== Mus musculus Sumo1 Small ubiquitin-related modifier 1 (entries 1 to 169 of 339) ==

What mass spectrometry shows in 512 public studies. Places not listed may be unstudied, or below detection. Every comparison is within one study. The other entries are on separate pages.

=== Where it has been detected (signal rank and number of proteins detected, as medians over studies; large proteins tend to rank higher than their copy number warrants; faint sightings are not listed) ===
pluripotent stem cells — rank 380 of 7000 (1 study)
Paneth cells — rank 320 of 4600 (1 study)
marginal zone B cells — rank 370 of 4900 (1 study)
splenic marginal zone B cells — rank 370 of 4900 (1 study)
Paneth cells (Mus musculus with Salmonella enterica) — rank 390 of 4600 (1 study)
BMA3.1A7 cells — rank 470 of 5500 (1 study)
CGR8 cells — rank 550 of 6000 (1 study)
splenic red pulp macrophages — rank 610 of 6400 (1 study)
MEF cells — rank 580 of 5100 (1 study)
inhibitory forebrain neurons — rank 510 of 3800 (1 study)
pancreatic cancer cells — rank 700 of 7100 (1 study)
J774A.1 cells — rank 680 of 5900 (1 study)
intestinal crypts — rank 550 of 3800 (2 studies, 220 to 880)
intestine — rank 810 of 7600 (3 studies, 600 to 2300)
pancreatic epithelial cells — rank 690 of 5400 (1 study)
embryonic cerebral cortex — rank 780 of 6200 (2 studies, 580 to 980)
CD8+ T cells — rank 820 of 6500 (15 studies, middle half 580 to 1100)
blastocyst — rank 680 of 4400 (3 studies, 400 to 1800)
CD4+ T cells — rank 810 of 6100 (9 studies, middle half 460 to 880)
forebrain excitatory neurons — rank 720 of 4700 (1 study)
small cell lung cancer cells — rank 810 of 5700 (1 study)
leukemia stem cells — rank 840 of 6100 (2 studies, 830 to 860)
spinal cord macrophages — rank 1000 of 8400 (1 study)
Neuro-2a cells — rank 940 of 6900 (3 studies, 690 to 1200)
thymus — rank 990 of 7800 (3 studies, 870 to 1700)
pre-B cells — rank 630 of 3000 (2 studies, 290 to 980)
Hoxb8 progenitor cells — rank 800 of 4800 (1 study)
mIMCD-3 cells — rank 850 of 5100 (2 studies, 260 to 1400)
T cells — rank 850 of 5100 (4 studies, 690 to 1500)
hepatoma cells — rank 1100 of 8600 (1 study)
spermatocytes — rank 1000 of 7000 (1 study)
natural killer cells — rank 850 of 4600 (2 studies, 810 to 900)
microglia — rank 950 of 5600 (10 studies, middle half 690 to 1500)
B cells — rank 910 of 4700 (2 studies, 790 to 1000)
blood myeloid cells — rank 1000 of 6000 (1 study)
embryo — rank 1000 of 5400 (2 studies, 980 to 1000)
BV-2 cells — rank 1100 of 6100 (4 studies, 140 to 1400)
neural progenitor cells — rank 670 of 2400 (3 studies, 650 to 900)
neuroblastoma tumor — rank 1300 of 8200 (2 studies, 1100 to 1400)
Hepa 1-6 cells — rank 1100 of 6100 (2 studies, 580 to 1600)
intestinal epithelial cells — rank 1200 of 7300 (1 study)
hematopoietic progenitor cells — rank 1200 of 6600 (1 study)
neocortex — rank 1000 of 5100 (1 study)
bone marrow inflammatory monocytes — rank 1200 of 6700 (1 study)
embryonic stem cells — rank 1000 of 4900 (24 studies, middle half 570 to 1400)
mini-oocytes — rank 1200 of 6000 (1 study)
head — rank 1200 of 5800 (1 study)
cardiac outflow tract — rank 1200 of 6200 (1 study)
naive CD8+ T cells — rank 1100 of 4700 (2 studies, 1000 to 1100)
somites — rank 1400 of 7500 (1 study)
Hoxb8-FL cells — rank 820 of 2600 (1 study)
immortalized bone marrow-derived macrophages — rank 1100 of 4400 (5 studies, 710 to 2400)
tendon — rank 970 of 3600 (1 study)
γδT17 cells — rank 1300 of 6100 (1 study)
posterior presomitic mesoderm — rank 1400 of 7400 (1 study)
anterior presomitic mesoderm — rank 1400 of 7500 (1 study)
cultured microglia — rank 1400 of 7000 (1 study)
spleen T cells — rank 960 of 3300 (1 study)
cecal submucosal edema — rank 760 of 2100 (1 study)
preMegE bone marrow progenitors — rank 1100 of 4200 (1 study)
round spermatids — rank 1300 of 6100 (2 studies, 940 to 1700)
morula — rank 1100 of 4300 (2 studies, 700 to 1500)
naive CD4+ T cells — rank 1100 of 3800 (3 studies, 980 to 1300)
NSC-34 cells — rank 1400 of 6300 (1 study)
spleen — rank 1500 of 7000 (10 studies, middle half 760 to 1800)
peritoneal macrophages — rank 1400 of 6800 (1 study)
testis — rank 1400 of 6600 (6 studies, 950 to 1900)
IMG microglial cells — rank 1600 of 7700 (2 studies, 830 to 2300)
skeletal muscle — rank 1100 of 3600 (7 studies, 840 to 2400)
RIL-175 cells — rank 780 of 1900 (1 study)
muscle stem cells — rank 1400 of 5900 (2 studies, 1100 to 1700)
jejunum — rank 1500 of 6700 (2 studies, 1400 to 1600)
spleen B cells — rank 1400 of 5900 (2 studies, 1200 to 1600)
cortex — rank 1500 of 6700 (1 study)
MutuDC cells — rank 1500 of 6400 (1 study)
gastruloids — rank 1300 of 5000 (1 study)
CT26 cells — rank 850 of 2100 (1 study)
astrocytes — rank 1600 of 6800 (2 studies, 1500 to 1600)
paw skin — rank 1600 of 6900 (2 studies, 1500 to 1700)
preCFU-E bone marrow progenitors — rank 1300 of 4400 (1 study)
bone marrow monocytes — rank 1200 of 4100 (1 study)
bone marrow pro/pre-B cells — rank 1200 of 4200 (1 study)
blood progenitor cells — rank 1800 of 8300 (1 study)
Pfa1 cells — rank 1200 of 4100 (1 study)
activated T cells — rank 920 of 2300 (1 study)
RAW264.7 cells — rank 1400 of 5300 (3 studies, 1000 to 2200)
blood basophils — rank 1200 of 3700 (1 study)
mammary tumor cells — rank 1000 of 2800 (2 studies, 790 to 1300)
bone marrow-derived macrophages — rank 1500 of 5600 (8 studies, middle half 1300 to 1900)
ovary — rank 1700 of 6900 (2 studies, 1000 to 2300)
femur — rank 1600 of 6200 (1 study)
tail tendon — rank 960 of 2300 (1 study)
pancreatic cancer organoids — rank 1400 of 5100 (1 study)
retina — rank 1300 of 4500 (9 studies, middle half 1200 to 2100)
RAW264.7 cells (Mus musculus with Streptococcus suis) — rank 1100 of 2800 (1 study)
spinal cord stem cell cultures — rank 1400 of 4900 (1 study)
macrophages — rank 1500 of 5500 (2 studies)
tenocytes — rank 1600 of 6200 (1 study)
stomach — rank 1800 of 7700 (3 studies, 1200 to 2600)
dorsal root ganglion — rank 2000 of 8800 (2 studies, 1900 to 2100)
kidney abscess (Mus musculus with Staphylococcus aureus) — rank 970 of 2100 (1 study)
Th2 cells — rank 1800 of 7100 (1 study)
embryonic fibroblasts — rank 1500 of 5300 (22 studies, middle half 1200 to 1900)
NIH-3T3 cells — rank 1500 of 5300 (6 studies, 920 to 2800)
T-cell blasts — rank 1400 of 4100 (1 study)
dentate gyrus granule cell layer — rank 1300 of 3700 (1 study)
Hoxb8-derived neutrophils — rank 1300 of 3900 (1 study)
primary myoblasts — rank 1500 of 5000 (2 studies, 1400 to 1600)
small intestine epithelium — rank 1400 of 4200 (2 studies, 1200 to 1600)
Hoxb8-derived macrophages — rank 1600 of 5100 (2 studies, 1300 to 1900)
AML12 cells — rank 1400 of 4100 (3 studies, 740 to 1500)
intestinal organoids — rank 1500 of 4600 (3 studies, 1200 to 1500)
lineage-negative bone marrow cells — rank 1400 of 4000 (1 study)
gonadal adipose tissue — rank 1800 of 6400 (1 study)
Y1 cells — rank 1300 of 3400 (1 study)
large intestine — rank 1900 of 7300 (1 study)
aorta — rank 1500 of 4600 (2 studies, 1200 to 1800)
kidney medullary cells — rank 1500 of 4200 (1 study)
Ba/F3 cells — rank 1700 of 5300 (2 studies, 1200 to 2100)
visceral adipose tissue — rank 1800 of 6300 (2 studies, 1300 to 2300)
N9 microglia — rank 1800 of 6300 (1 study)
forearm bone — rank 1800 of 6400 (1 study)
AML cells — rank 1700 of 5600 (1 study)
activated splenocytes — rank 1600 of 5000 (1 study)
kidney glomerulus — rank 2200 of 8800 (1 study)
subcutaneous white adipose tissue — rank 1800 of 6100 (3 studies, 1700 to 3300)
cortical neurons — rank 1800 of 6000 (5 studies, 850 to 3900)
bEnd.3 cells — rank 1700 of 5300 (2 studies)
pelvis — rank 1800 of 6100 (1 study)
EpH4 cells — rank 1000 of 1800 (1 study)
colon — rank 1600 of 4800 (7 studies, 1000 to 1800)
adipose tissue — rank 1900 of 6500 (1 study)
bone marrow — rank 1600 of 4400 (4 studies, 880 to 1700)
LM3 cells — rank 1800 of 5800 (1 study)
cerebellum — rank 1900 of 6600 (5 studies, 750 to 4500)
oocytes — rank 1400 of 3700 (3 studies, 1300 to 2200)
cytotoxic T cells — rank 1900 of 6600 (5 studies, 1300 to 2100)
muscle-tendon junction — rank 1400 of 3400 (1 study)
hepatocytes — rank 1500 of 3900 (5 studies, 840 to 4700)
Pfa1 embryonic fibroblasts — rank 1300 of 2800 (1 study)
neural retina — rank 1900 of 6200 (2 studies, 1100 to 2800)
splenic CD4+ T cells — rank 1000 of 1700 (1 study)
neural stem cells — rank 1600 of 4000 (3 studies, 670 to 2900)
colon crypt stem cells — rank 1000 of 1600 (1 study)
frontal cortex — rank 1700 of 4200 (1 study)
iKras PDAC cells — rank 1800 of 5100 (1 study)
peritoneal exudate cells — rank 1800 of 4700 (1 study)
subcutaneous adipose tissue — rank 2100 of 6200 (2 studies, 1800 to 2400)
reticulocytes — rank 1300 of 2500 (1 study)
lymph node T cells — rank 2200 of 7000 (1 study)
retinal progenitor cells — rank 1800 of 4700 (1 study)
bone marrow neutrophils — rank 1700 of 4000 (3 studies, 1100 to 1900)
preosteoclasts — rank 2000 of 5600 (1 study)
lung — rank 2100 of 6400 (12 studies, middle half 1600 to 3000)
olfactory bulb — rank 1600 of 3600 (1 study)
colon absorptive progenitor cells — rank 1100 of 1600 (1 study)
monocytic MDSCs — rank 1200 of 1900 (1 study)
small intestine — rank 2300 of 6900 (1 study)
bone marrow-derived dendritic cells — rank 1500 of 2900 (2 studies, 1300 to 1600)
pancreas — rank 2400 of 7400 (2 studies, 2200 to 2600)
fetal liver HSPCs — rank 1700 of 3800 (1 study)
spermatogonia — rank 2200 of 5900 (2 studies, 1600 to 2800)
MII oocytes — rank 2100 of 5200 (2 studies, 1000 to 3100)
tibialis anterior muscle — rank 1300 of 2000 (1 study)
peritoneal mast cells — rank 2000 of 4700 (1 study)
nucleus pulposus — rank 1900 of 4300 (1 study)
lung neutrophils — rank 1800 of 4000 (2 studies, 1500 to 2200)
cortical astrocytes — rank 2400 of 6500 (1 study)
pericytes — rank 2100 of 5000 (1 study)